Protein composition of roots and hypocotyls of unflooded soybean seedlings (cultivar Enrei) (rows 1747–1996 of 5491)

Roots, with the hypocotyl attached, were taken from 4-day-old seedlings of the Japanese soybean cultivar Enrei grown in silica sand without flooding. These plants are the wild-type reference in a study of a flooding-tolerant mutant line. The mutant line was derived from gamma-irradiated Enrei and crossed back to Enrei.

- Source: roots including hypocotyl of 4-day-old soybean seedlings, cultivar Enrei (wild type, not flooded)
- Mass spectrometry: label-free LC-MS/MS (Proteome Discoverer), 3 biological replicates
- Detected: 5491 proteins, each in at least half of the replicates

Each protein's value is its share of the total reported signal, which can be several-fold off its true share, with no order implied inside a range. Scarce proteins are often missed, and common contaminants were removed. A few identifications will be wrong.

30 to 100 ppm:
Gene name	Protein
ALDH6B3	Methylmalonate-semialdehyde dehydrogenase (CoA acylating)
atpF	ATP synthase subunit b, chloroplastic
C6SVE0	Eukaryotic translation initiation factor 5A
C6SWH3	NADH dehydrogenase [ubiquinone] 1 alpha subcomplex subunit 6
C6T1N4	DUF538 domain-containing protein
C6T1S9	Signal recognition particle 14 kDa protein
C6T5S2	Ribosomal_L18e/L15P domain-containing protein
C6T7Q7	Serine/threonine-protein kinase BSK1-like TPR repeats domain-containing protein
C6T7T2	UDP-glucose 4-epimerase
C6T8Y7	Serine protease EDA2
C6TA31	Aldose 1-epimerase
C6TB40	Peptidyl-prolyl cis-trans isomerase
C6TD30	NmrA domain-containing protein
C6TF76	RW1-like protein
C6TFS5	Rieske domain-containing protein
C6TG68	C2 domain-containing protein
C6TI42	Uncharacterized protein
C6TI50	Peroxidase
C6TIR3	CREG-like beta-barrel domain-containing protein
C6TJS1	TPR_REGION domain-containing protein
C6TJY3	Peroxidase
C6TM81	Fe2OG dioxygenase domain-containing protein
C6TMK3	Cysteine proteinase inhibitor
C6TNC2	Dual specificity protein phosphatase 4
CGS1	plant cystathionine gamma-synthase
clpP	ATP-dependent Clp protease proteolytic subunit
copz1	Coatomer subunit zeta
D2DKE7	Diaminopimelate decarboxylase
FG2	UDP-glycosyltransferase 79A6
GLYII-12	Lactamase_B domain-containing protein
GLYMA_01G144200	SEC7 domain-containing protein
GLYMA_02G136000	Fe2OG dioxygenase domain-containing protein
GLYMA_02G165300	Pyruvate kinase
GLYMA_02G251000	Mitochondrial glycoprotein
GLYMA_03G118400	CCR4-NOT transcription complex subunit 1
GLYMA_03G131100	Epimerase domain-containing protein
GLYMA_03G246900	EF-hand domain-containing protein
GLYMA_06G078500	Proteasome subunit beta
GLYMA_06G094400	14_3_3 domain-containing protein
GLYMA_06G133300	Cytochrome b5 heme-binding domain-containing protein
GLYMA_07G040100	Subtilisin-like protease SBT1.4
GLYMA_07G202100	GB1/RHD3-type G domain-containing protein
GLYMA_08G015300	Aquaporin PIP1-6
GLYMA_08G046600	Prefoldin subunit 6
GLYMA_08G179600	Peroxidase
GLYMA_08G349200	Acyl-[acyl-carrier-protein] hydrolase
GLYMA_08G356000	Alba domain-containing protein
GLYMA_09G173500	Prohibitin
GLYMA_09G231200	BAG domain-containing protein
GLYMA_10G016200	Fumarate hydratase
GLYMA_10G019600	Heat shock factor binding protein
GLYMA_10G067500	Pyr_redox_2 domain-containing protein
GLYMA_10G151200	60S ribosomal protein L22-2
GLYMA_10G220100	Ras-related protein Rab7
GLYMA_11G079600	SKP1-like protein
GLYMA_12G017100	Bet_v_1 domain-containing protein
GLYMA_12G097500	Endoplasmic reticulum transmembrane protein
GLYMA_13G096400	glycerol-1-phosphatase
GLYMA_13G101400	Hydrolase_4 domain-containing protein
GLYMA_13G189800	Abhydrolase_3 domain-containing protein
GLYMA_13G221500	60S ribosomal protein L38
GLYMA_13G300300	Ribosomal_S7 domain-containing protein
GLYMA_15G235500	Prefoldin subunit 1
GLYMA_16G028900	4-hydroxy-tetrahydrodipicolinate reductase
GLYMA_16G033300	UDP-glycosyltransferases domain-containing protein
GLYMA_16G048100	Alpha-mannosidase
GLYMA_17G030100	Bet_v_1 domain-containing protein
GLYMA_18G138400	Carbonic anhydrase
GLYMA_18G220600	Epimerase domain-containing protein
GLYMA_19G027200	U-box domain-containing protein
GLYMA_19G131500	Pyrroline-5-carboxylate reductase
GLYMA_20G187100	HMA domain-containing protein
LOC100305531	V-type proton ATPase subunit F
LOC100305539	Alba domain-containing protein
LOC100305549	Kunitz trypsin inhibitor
LOC100305594	Usp domain-containing protein
LOC100306618	Macrophage migration inhibitory factor
LOC100499624	Citrate synthase
LOC100499670	VAMP-like protein YKT61
LOC100499840	Uncharacterized protein
LOC100500151	Single-stranded DNA binding protein Ssb-like OB fold domain-containing protein
LOC100500164	Ribosomal_L18e/L15P domain-containing protein
LOC100500192	CXXC motif containing zinc binding protein
LOC100500231	UBC core domain-containing protein
LOC100500591	DEX1 C-terminal domain-containing protein
LOC100500613	zf-Tim10_DDP domain-containing protein
LOC100527039	Pre-mRNA-processing factor 19
LOC100527097	Bet_v_1 domain-containing protein
LOC100527293	Ribosomal_L18e/L15P domain-containing protein
LOC100527508	Thioredoxin domain-containing protein
LOC100527672	MICOS complex subunit MIC10
LOC100775700	FAA_hydrolase domain-containing protein
LOC100776485	Component of oligomeric Golgi complex 3
LOC100776634	Peptidase_M3 domain-containing protein
LOC100776866	Inositol hexakisphosphate and diphosphoinositol-pentakisphosphate kinase
LOC100777600	AIG1-type G domain-containing protein
LOC100777674	RuBisCO large subunit-binding protein subunit beta, chloroplastic
LOC100777705	Actin
LOC100777903	AAI domain-containing protein
LOC100778423	arginase
LOC100778752	PfkB domain-containing protein
LOC100778785	Dihydrolipoamide acetyltransferase component of pyruvate dehydrogenase complex
LOC100779078	Aldo_ket_red domain-containing protein
LOC100779210	Acetohydroxy-acid synthase small subunit
LOC100779312	Glutamine--fructose-6-phosphate transaminase (isomerizing)
LOC100779549	MPN domain-containing protein
LOC100779565	Cysteine proteinase
LOC100779769	tRNA-binding domain-containing protein
LOC100779794	40S ribosomal protein S16
LOC100780758	Dihydrolipoamide acetyltransferase component of pyruvate dehydrogenase complex
LOC100780811	Acyl-coenzyme A oxidase
LOC100781158	Pyruvate kinase
LOC100782426	Transmembrane 9 superfamily member
LOC100782459	Plasma membrane ATPase
LOC100782529	Tr-type G domain-containing protein
LOC100782692	Ribonuclease
LOC100782753	Uncharacterized protein
LOC100782796	Nucleoid-associated protein
LOC100783082	Pantothenate kinase 2
LOC100783150	Alpha-L-arabinofuranosidase B arabinose-binding domain-containing protein
LOC100783159	Dihydroorotate dehydrogenase (quinone), mitochondrial
LOC100783267	Bet_v_1 domain-containing protein
LOC100783753	Sacchrp_dh_NADP domain-containing protein
LOC100784636	Thaumatin-like protein
LOC100786026	COP9 signalosome complex subunit 6
LOC100786089	Hydrolase_4 domain-containing protein
LOC100786727	WD_REPEATS_REGION domain-containing protein
LOC100787131	RuvB-like helicase
LOC100787165	Cysteine proteinase
LOC100787315	Pyruvate decarboxylase
LOC100787558	Sulfite oxidase
LOC100787734	Non-reducing end alpha-L-arabinofuranosidase
LOC100787885	EF-hand domain-containing protein
LOC100788796	Cytochrome b5 heme-binding domain-containing protein
LOC100789104	Glycylpeptide N-tetradecanoyltransferase
LOC100789610	Uncharacterized protein
LOC100789734	Protein kinase domain-containing protein
LOC100789789	Alpha-1,4 glucan phosphorylase
LOC100790356	Heat shock 70 kDa protein
LOC100790358	Glycosyltransferase
LOC100790481	Proteasome subunit alpha type
LOC100790557	Thioredoxin reductase
LOC100790627	Acyl-coenzyme A oxidase
LOC100790857	Exocyst complex component Sec6
LOC100790913	Eukaryotic translation initiation factor 3 subunit F
LOC100791259	HABP4_PAI-RBP1 domain-containing protein
LOC100791599	DJ-1/PfpI domain-containing protein
LOC100791614	Vesicle-fusing ATPase
LOC100791935	Glycosyltransferase
LOC100792317	60S ribosomal protein L12
LOC100792337	Protein CutA, chloroplastic
LOC100792607	Uncharacterized protein
LOC100793111	Methyltransf_11 domain-containing protein
LOC100793405	PKS_ER domain-containing protein
LOC100793432	Uncharacterized protein
LOC100793450	Proline iminopeptidase
LOC100793526	K Homology domain-containing protein
LOC100793699	Glycosyltransferase
LOC100793902	Fe2OG dioxygenase domain-containing protein
LOC100794284	Subtilisin-like protease
LOC100794495	Uncharacterized protein
LOC100794515	Cellulose synthase
LOC100794711	NmrA domain-containing protein
LOC100795012	Uncharacterized protein
LOC100795195	Subtilisin-like protease
LOC100795465	BRO1 domain-containing protein
LOC100795694	Dynamin-related protein 1C
LOC100795917	Proteasome-associated protein ECM29 homolog
LOC100796094	DUF642 domain-containing protein
LOC100796192	Dolichyl-diphosphooligosaccharide--protein glycosyltransferase subunit 1
LOC100796371	Tubulin alpha chain
LOC100796687	Non-specific serine/threonine protein kinase
LOC100796793	Galactokinase
LOC100797258	Ras-related protein RABA2a
LOC100797748	Eukaryotic translation initiation factor 3 subunit E
LOC100798234	RRM domain-containing protein
LOC100798469	RanBD1 domain-containing protein
LOC100798621	ATP-dependent Clp protease proteolytic subunit
LOC100798680	Cell division cycle protein 48 homolog
LOC100799135	Cytochrome b-c1 complex subunit Rieske, mitochondrial
LOC100799440	Protein phosphatase 2A structural subunit
LOC100799901	K Homology domain-containing protein
LOC100799903	AB hydrolase-1 domain-containing protein
LOC100800884	Haloacid dehalogenase-like hydrolase domain-containing protein 3
LOC100801639	3,4-dihydroxy-2-butanone kinase
LOC100802353	Amidohydro-rel domain-containing protein
LOC100802887	Lipoxygenase
LOC100803170	Ubiquitin thioesterase
LOC100803331	Str_synth domain-containing protein
LOC100803679	Acetyl-CoA carboxylase
LOC100803795	HP domain-containing protein
LOC100804103	Beta-galactosidase
LOC100804300	Usp domain-containing protein
LOC100804561	Bulb-type lectin domain-containing protein
LOC100804713	Nfu_N domain-containing protein
LOC100805310	Chlorophyll a-b binding protein, chloroplastic
LOC100805730	Carboxypeptidase
LOC100806538	Phosphopyruvate hydratase
LOC100806720	TIP120 domain-containing protein
LOC100807088	DUF642 domain-containing protein
LOC100807110	Proteasome subunit alpha type
LOC100807264	Importin N-terminal domain-containing protein
LOC100807452	Cytochrome b5 heme-binding domain-containing protein
LOC100807722	Aldo_ket_red domain-containing protein
LOC100808549	Ribosomal protein
LOC100808907	Protein kinase domain-containing protein
LOC100809646	Phosphopyruvate hydratase
LOC100809730	Beta-adaptin-like protein
LOC100809773	Heat shock 70 kDa protein 8
LOC100810681	Methyltransferase
LOC100810927	Lon protease homolog, mitochondrial
LOC100811384	Methyltransferase
LOC100811514	Aspartate aminotransferase
LOC100811863	Folylpolyglutamate synthase
LOC100812280	ATP-dependent Clp protease proteolytic subunit
LOC100812453	Leucyl-tRNA synthetase
LOC100813592	Pectinesterase
LOC100813636	Ferredoxin
LOC100814162	Ubiquitin receptor RAD23
LOC100814236	ribose-phosphate diphosphokinase
LOC100814490	RRM domain-containing protein
LOC100814743	RRM domain-containing protein
LOC100814812	Proteasome activator subunit 4
LOC100814878	Zinc finger ZPR1-type domain-containing protein
LOC100814910	Glucose-1-phosphate adenylyltransferase
LOC100815182	V-type proton ATPase proteolipid subunit
LOC100815288	Fe2OG dioxygenase domain-containing protein
LOC100815670	small monomeric GTPase
LOC100815729	MI domain-containing protein
LOC100816288	Uncharacterized protein
LOC100816387	Fiber protein Fb15
LOC100816684	Histidinol dehydrogenase, chloroplastic
LOC100817383	N-acyl-L-amino-acid amidohydrolase
LOC100817943	60S ribosomal protein L27
LOC100819679	Protein kinase domain-containing protein
LOC100819800	WPP domain-containing protein
LOC100820376	Argonaute 4
LOC100820430	Exocyst complex component Sec10
LOC106796714	BED-type domain-containing protein
LOC547734	Uncharacterized protein
LOC547735	3-ketoacyl-CoA thiolase
MPBQ-MT	2-methyl-6-phytyl-1,4-benzoquinol methyltransferase
nad2	NADH dehydrogenase subunit 2
P34	34 kDa maturing seed protein
Prx2b	Peroxidase
psaA	Photosystem I P700 chlorophyll a apoprotein A1
Q8W198	Phosphate transporter
SAC3	Actin-3
SDP6	Glycerol-3-phosphate dehydrogenase
TSA	Tryptophan synthase